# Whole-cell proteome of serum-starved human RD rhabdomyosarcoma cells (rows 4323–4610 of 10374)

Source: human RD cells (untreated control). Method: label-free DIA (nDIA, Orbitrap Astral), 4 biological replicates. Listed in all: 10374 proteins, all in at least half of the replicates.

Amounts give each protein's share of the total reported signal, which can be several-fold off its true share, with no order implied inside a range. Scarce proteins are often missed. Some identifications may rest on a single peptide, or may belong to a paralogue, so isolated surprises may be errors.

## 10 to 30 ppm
gene,protein
ABHD16A,Phosphatidylserine lipase ABHD16A
ACSS2,"Acetyl-coenzyme A synthetase, cytoplasmic"
ACYP1,Acylphosphatase-1
AFF4,AF4/FMR2 family member 4
AGGF1,Angiogenic factor with G patch and FHA domains 1
AGPAT2,1-acyl-sn-glycerol-3-phosphate acyltransferase beta
AGRN,Agrin
AKAP1,"A-kinase anchor protein 1, mitochondrial"
AKAP13,A-kinase anchor protein 13
AKAP17A,A-kinase anchor protein 17A
ALDH1A2,Retinal dehydrogenase 2
ALDH5A1,"Succinate-semialdehyde dehydrogenase, mitochondrial"
ALG1,Chitobiosyldiphosphodolichol beta-mannosyltransferase
ALKBH4,Alpha-ketoglutarate-dependent dioxygenase alkB homolog 4
ANAPC2,Anaphase-promoting complex subunit 2
ANK3,Ankyrin-3
ANO10,Anoctamin-10
ANO6,Anoctamin-6
AP3M2,AP-3 complex subunit mu-2
ARHGAP29,Rho GTPase-activating protein 29
ARHGAP5,Rho GTPase-activating protein 5
ARIH2,E3 ubiquitin-protein ligase ARIH2
ASAP2,"Arf-GAP with SH3 domain, ANK repeat and PH domain-containing protein 2"
ASF1B,Histone chaperone ASF1B
ATG101,Autophagy-related protein 101
ATP2C1,Calcium-transporting ATPase type 2C member 1
ATRX,Transcriptional regulator ATRX
BAIAP2L1,BAR/IMD domain-containing adapter protein 2-like 1
BAK1,Bcl-2 homologous antagonist/killer
BAZ2A,Bromodomain adjacent to zinc finger domain protein 2A
BCKDHB,"2-oxoisovalerate dehydrogenase subunit beta, mitochondrial"
BIN3,Bridging integrator 3
BOLA3,BolA-like protein 3
BRD1,Bromodomain-containing protein 1
BST2,Bone marrow stromal antigen 2
BUD23,18S rRNA (guanine-N(7))-methyltransferase
C19orf12,Protein C19orf12
C19orf25,UPF0449 protein C19orf25
C19orf53,Leydig cell tumor 10 kDa protein homolog
C1orf122,Uncharacterized protein C1orf122
C2orf49,Ashwin
CAND2,Cullin-associated NEDD8-dissociated protein 2
CBX8,Chromobox protein homolog 8
CCDC59,Thyroid transcription factor 1-associated protein 26
CD55,Complement decay-accelerating factor
CDC42EP3,Cdc42 effector protein 3
CDCA8,Borealin
CDK8,Cyclin-dependent kinase 8
CEP55,Centrosomal protein of 55 kDa
CERS6,Ceramide synthase 6
CETN1,Centrin-1
CFAP298,Cilia- and flagella-associated protein 298
CHPF2,Chondroitin sulfate glucuronyltransferase
CIZ1,Cip1-interacting zinc finger protein
CNEP1R1,Nuclear envelope phosphatase-regulatory subunit 1
CNOT11,CCR4-NOT transcription complex subunit 11
COBL,Protein cordon-bleu
COMMD1,COMM domain-containing protein 1
COQ5,"2-methoxy-6-polyprenyl-1,4-benzoquinol methylase, mitochondrial"
CREB3L1,Cyclic AMP-responsive element-binding protein 3-like protein 1
CRTC2,CREB-regulated transcription coactivator 2
CTDSPL2,CTD small phosphatase-like protein 2
CTNNBIP1,Beta-catenin-interacting protein 1
CTU2,Cytoplasmic tRNA 2-thiolation protein 2
CYB5R2,NADH-cytochrome b5 reductase 2
CYTH2,Cytohesin-2
DAGLB,Diacylglycerol lipase-beta
DHX33,ATP-dependent RNA helicase DHX33
DPCD,Protein DPCD
DPH2,2-(3-amino-3-carboxypropyl)histidine synthase subunit 2
DVL2,Segment polarity protein dishevelled homolog DVL-2
EEFSEC,Selenocysteine-specific elongation factor
EHBP1,EH domain-binding protein 1
EHMT1,Histone-lysine N-methyltransferase EHMT1
ELL,RNA polymerase II elongation factor ELL
ENG,Endoglin
EP400,E1A-binding protein p400
EPHA7,Ephrin type-A receptor 7
EZH2,Histone-lysine N-methyltransferase EZH2
FAM120B,Constitutive coactivator of peroxisome proliferator-activated receptor gamma
FAM20B,Glycosaminoglycan xylosylkinase
FAM210A,Protein FAM210A
FAM89A,Protein FAM89A
FEZ2,Fasciculation and elongation protein zeta-2
FIBP,Acidic fibroblast growth factor intracellular-binding protein
FIGNL1,Fidgetin-like protein 1
FLYWCH2,FLYWCH family member 2
FMC1,Protein FMC1 homolog
FNBP1,Formin-binding protein 1
FOXJ3,Forkhead box protein J3
FOXK2,Forkhead box protein K2
GAGE2B/GAGE2D,G antigen 2B/2C
GEMIN2,Gem-associated protein 2
GID8,Glucose-induced degradation protein 8 homolog
GIT2,ARF GTPase-activating protein GIT2
GLE1,mRNA export factor GLE1
GMDS,"GDP-mannose 4,6 dehydratase"
GOLGA5,Golgin subfamily A member 5
GOLM2,Protein GOLM2
GRB10,Growth factor receptor-bound protein 10
GTPBP6,Putative GTP-binding protein 6
HAX1,HCLS1-associated protein X-1
HEXIM1,Protein HEXIM1
HOMER3,Homer protein homolog 3
HRAS,GTPase HRas
HYCC1,Hyccin
IKBKB,Inhibitor of nuclear factor kappa-B kinase subunit beta
INTS4,Integrator complex subunit 4
INTS9,Integrator complex subunit 9
ISCA1,"Iron-sulfur cluster assembly 1 homolog, mitochondrial"
ITCH,E3 ubiquitin-protein ligase Itchy homolog
ITGA5,Integrin alpha-5
ITPK1,Inositol-tetrakisphosphate 1-kinase
ITPR2,"Inositol 1,4,5-trisphosphate-gated calcium channel ITPR2"
KIAA2013,Uncharacterized protein KIAA2013
KMT2B,Histone-lysine N-methyltransferase 2B
KTI12,Protein KTI12 homolog
LACTB,"Serine beta-lactamase-like protein LACTB, mitochondrial"
LIMD1,LIM domain-containing protein 1
LIMS3/LIMS4,LIM and senescent cell antigen-like-containing domain protein 3
LOXL3,Lysyl oxidase homolog 3
LRRC1,Leucine-rich repeat-containing protein 1
LUZP1,Leucine zipper protein 1
MAEA,E3 ubiquitin-protein transferase MAEA
MALT1,Mucosa-associated lymphoid tissue lymphoma translocation protein 1
MAP2K6,Dual specificity mitogen-activated protein kinase kinase 6
MAP4K5,Mitogen-activated protein kinase kinase kinase kinase 5
MARS2,"Methionine--tRNA ligase, mitochondrial"
MCAT,"Malonyl-CoA-acyl carrier protein transacylase, mitochondrial"
MED10,Mediator of RNA polymerase II transcription subunit 10
MED13L,Mediator of RNA polymerase II transcription subunit 13-like
MED14,Mediator of RNA polymerase II transcription subunit 14
MGA,MAX gene-associated protein
MOB1A,MOB kinase activator 1A
MOSPD2,Motile sperm domain-containing protein 2
MPRIP,Myosin phosphatase Rho-interacting protein
MRC2,C-type mannose receptor 2
MRPS21,Small ribosomal subunit protein bS21m
MSH3,DNA mismatch repair protein Msh3
MT-ND2,NADH-ubiquinone oxidoreductase chain 2
MXRA7,Matrix-remodeling-associated protein 7
NAA30,N-alpha-acetyltransferase 30
NAA35,"N-alpha-acetyltransferase 35, NatC auxiliary subunit"
NAGA,Alpha-N-acetylgalactosaminidase
NARS2,Asparaginyl-tRNA synthetase
NCAPD3,Condensin-2 complex subunit D3
NDRG1,Protein NDRG1
NDUFAF1,"Complex I intermediate-associated protein 30, mitochondrial"
NEXN,Nexilin
NIPBL,Nipped-B-like protein
NMI,N-myc-interactor
NOL4L,Nucleolar protein 4-like
NOL8,Nucleolar protein 8
NR2F2,COUP transcription factor 2
NSD3,Histone-lysine N-methyltransferase NSD3
NSMCE4A,Non-structural maintenance of chromosomes element 4 homolog A
NT5C,"5'(3')-deoxyribonucleotidase, cytosolic type"
NT5C1A,Cytosolic 5'-nucleotidase 1A
NT5DC3,5'-nucleotidase domain-containing protein 3
OARD1,ADP-ribose glycohydrolase OARD1
ODR4,Protein odr-4 homolog
OSGEPL1,"tRNA N6-adenosine threonylcarbamoyltransferase, mitochondrial"
OTUD4,OTU domain-containing protein 4
PANK4,4'-phosphopantetheine phosphatase
PARP9,Protein mono-ADP-ribosyltransferase PARP9
PARVB,Beta-parvin
PCBD2,Pterin-4-alpha-carbinolamine dehydratase 2
PCNT,Pericentrin
PCYT2,Ethanolamine-phosphate cytidylyltransferase
PDE4DIP,Myomegalin
PDF,"Peptide deformylase, mitochondrial"
PHF14,PHD finger protein 14
PHF2,Lysine-specific demethylase PHF2
PIP5K1A,Phosphatidylinositol 4-phosphate 5-kinase type-1 alpha
PLCB4,"1-phosphatidylinositol 4,5-bisphosphate phosphodiesterase beta-4"
PLEKHO2,Pleckstrin homology domain-containing family O member 2
PM20D2,Xaa-Arg dipeptidase
PMS1,PMS1 protein homolog 1
POLA2,DNA polymerase alpha subunit B
POLR2I,DNA-directed RNA polymerase II subunit RPB9
POLR3B,DNA-directed RNA polymerase III subunit RPC2
POMK,Protein O-mannose kinase
POU2F1,"POU domain, class 2, transcription factor 1"
PPP1R11,E3 ubiquitin-protein ligase PPP1R11
PPP4R2,Serine/threonine-protein phosphatase 4 regulatory subunit 2
PPP4R3B,Serine/threonine-protein phosphatase 4 regulatory subunit 3B
PREPL,Prolyl endopeptidase-like
PRKAR2B,cAMP-dependent protein kinase type II-beta regulatory subunit
PRKRIP1,PRKR-interacting protein 1
PRNP,Major prion protein
PRORP,Mitochondrial ribonuclease P catalytic subunit
PTPN2,Tyrosine-protein phosphatase non-receptor type 2
RAB27B,Ras-related protein Rab-27B
RAB4B,Ras-related protein Rab-4B
RALGPS2,Ras-specific guanine nucleotide-releasing factor RalGPS2
RAP2C,Ras-related protein Rap-2c
REEP4,Receptor expression-enhancing protein 4
REPS1,RalBP1-associated Eps domain-containing protein 1
RIOX1,Ribosomal oxygenase 1
RMC1,Regulator of MON1-CCZ1 complex
RNASEH2C,Ribonuclease H2 subunit C
RRAGC,Ras-related GTP-binding protein C
RTL8A,Retrotransposon Gag-like protein 8A
RTN4IP1,"NAD(P)H oxidoreductase RTN4IP1, mitochondrial"
RXRB,Retinoic acid receptor RXR-beta
SAMD4B,Protein Smaug homolog 2
SCAF11,Protein SCAF11
SEC11C,Signal peptidase complex catalytic subunit SEC11C
SELENOF,Selenoprotein F
SELENOT,Thioredoxin reductase-like selenoprotein T
SETX,Probable helicase senataxin
SH3BP1,SH3 domain-binding protein 1
SHROOM3,Protein Shroom3
SLC12A9,Solute carrier family 12 member 9
SLC31A1,High affinity copper uptake protein 1
SLC35E1,Solute carrier family 35 member E1
SLF1,SMC5-SMC6 complex localization factor protein 1
SMAD2,Mothers against decapentaplegic homolog 2
SMARCD1,SWI/SNF-related matrix-associated actin-dependent regulator of chromatin subfamily D member 1
SMARCD2,SWI/SNF-related matrix-associated actin-dependent regulator of chromatin subfamily D member 2
SMC5,Structural maintenance of chromosomes protein 5
SMG8,Nonsense-mediated mRNA decay factor SMG8
SNX15,Sorting nexin-15
SP100,Nuclear autoantigen Sp-100
SPAST,Spastin
SPDL1,Protein Spindly
SPG21,Maspardin
SPRYD7,SPRY domain-containing protein 7
SPTY2D1,Protein SPT2 homolog
SQLE,Squalene monooxygenase
SRFBP1,Serum response factor-binding protein 1
SS18,Protein SSXT
STX16,Syntaxin-16
STX5,Syntaxin-5
STXBP2,Syntaxin-binding protein 2
SUOX,"Sulfite oxidase, mitochondrial"
SYNJ1,Synaptojanin-1
SYNJ2,Synaptojanin-2
SYNRG,Synergin gamma
SYVN1,E3 ubiquitin-protein ligase synoviolin
SZRD1,SUZ RNA-binding domain-containing
TBP,TATA-box-binding protein
THNSL1,Threonine synthase-like 1
THOC7,THO complex subunit 7
TIMM21,Mitochondrial import inner membrane translocase subunit Tim21
TIMM29,Mitochondrial import inner membrane translocase subunit Tim29
TIMMDC1,"Complex I assembly factor TIMMDC1, mitochondrial"
TLE3,Transducin-like enhancer protein 3
TMEM167B,Protein kish-B
TMEM179B,Transmembrane protein 179B
TMEM192,Transmembrane protein 192
TMLHE,"Trimethyllysine dioxygenase, mitochondrial"
TONSL,Tonsoku-like protein
TOR3A,Torsin-3A
TRAPPC12,Trafficking protein particle complex subunit 12
TRAPPC2L,Trafficking protein particle complex subunit 2-like protein
TRIM27,Zinc finger protein RFP
TRIOBP,TRIO and F-actin-binding protein
TSPAN13,Tetraspanin-13
TTF2,Transcription termination factor 2
TXNDC15,Thioredoxin domain-containing protein 15
TYW5,tRNA wybutosine-synthesizing protein 5
UBAC2,Ubiquitin-associated domain-containing protein 2
UBAP1,Ubiquitin-associated protein 1
UBE2Q2,Ubiquitin-conjugating enzyme E2 Q2
UQCC1,Ubiquinol-cytochrome c reductase complex assembly factor 1
UQCR11,Cytochrome b-c1 complex subunit 10
USP28,Ubiquitin carboxyl-terminal hydrolase 28
USP34,Ubiquitin carboxyl-terminal hydrolase 34
VMP1,Vacuole membrane protein 1
VPS37B,Vacuolar protein sorting-associated protein 37B
VPS50,Syndetin
VWA5A,von Willebrand factor A domain-containing protein 5A
WDR13,WD repeat-containing protein 13
WDR48,WD repeat-containing protein 48
XIAP,E3 ubiquitin-protein ligase XIAP
XPO4,Exportin-4
XRCC4,DNA repair protein XRCC4
YJU2,Splicing factor YJU2
YTHDF1,YTH domain-containing family protein 1
ZC3H13,Zinc finger CCCH domain-containing protein 13
ZC3H18,Zinc finger CCCH domain-containing protein 18
ZC3H7A,Zinc finger CCCH domain-containing protein 7A
ZMYM4,Zinc finger MYM-type protein 4
ZNF622,Cytoplasmic 60S subunit biogenesis factor ZNF622
ZNF687,Zinc finger protein 687
ZNF787,Zinc finger protein 787
ZNG1A,Zinc-regulated GTPase metalloprotein activator 1A